## A2ml1 (Alpha-2-macroglobulin-like protein 1) in Mus musculus

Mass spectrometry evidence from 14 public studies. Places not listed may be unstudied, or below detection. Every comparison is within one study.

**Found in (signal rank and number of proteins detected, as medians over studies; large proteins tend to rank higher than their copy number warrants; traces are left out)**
* sublingual gland | no. 6 of 3900 (1 study)
* saliva | no. 25 of 2700 (1 study)
* oral lavage | no. 19 of 200 (1 study)
* tear fluid | no. 140 of 1300 (2 studies, 64 to 220)
* amniotic fluid | no. 260 of 530 (1 study)
* blood plasma | no. 990 of 2400 (1 study)
* trachea | no. 810 of 1300 (1 study)
* cortical GFP-negative cells | no. 1900 of 4700 (1 study)
* heart | no. 2900 of 4600 (2 studies, 2800 to 3100)
* ovary | no. 4100 of 5900 (1 study)

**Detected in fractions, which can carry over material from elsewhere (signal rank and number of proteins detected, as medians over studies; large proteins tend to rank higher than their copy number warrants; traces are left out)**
* bronchoalveolar lavage fluid, extracellular vesicles | no. 85 of 330 (1 study)

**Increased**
* day 17 vs day 15 [amniotic fluid of mouse fetuses]: 270x (n=3)
* day 17 vs day 11 [amniotic fluid of mouse fetuses]: 27x (n=3)
* aged vs young, in males [tear fluid of C57BL/6 mice]: 3.5x (n=11)
* female vs male, in young mice [tear fluid of C57BL/6 mice]: 4.2x (n=9)
* female vs male, in aged mice [tear fluid of C57BL/6 mice]: 7.7x (n=9)

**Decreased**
* day 15 vs day 13 [amniotic fluid of mouse fetuses]: 3.3x (n=3)
* Pkp2 conditional knockout vs control [right ventricle of mice]: 1.6x (n=5)
* Pax6+/- mutant vs Pax6+/+ control, basal tears [tears of adult female mice]: 13x (n=5)

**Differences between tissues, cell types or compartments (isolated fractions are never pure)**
* GFP-positive interneurons vs GFP-negative cells, both sham [Mus musculus]: 1.5x lower (n=6)